# Catechol O-methyltransferase (COMT) in Chlorocebus sabaeus [A0A0D9RHP5]

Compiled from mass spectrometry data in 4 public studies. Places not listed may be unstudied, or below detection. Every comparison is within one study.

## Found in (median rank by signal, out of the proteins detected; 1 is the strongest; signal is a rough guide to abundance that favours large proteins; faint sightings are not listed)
COS-7 cells [rank 2000 of 7900 (1 study)]
Vero E6 cells [rank 2100 of 5100 (2 studies, 1800 to 2400)]
Vero E6 cells (Chlorocebus sabaeus with Severe acute respiratory syndrome coronavirus 2) [rank 2000 of 4400 (3 studies, 1600 to 2400)]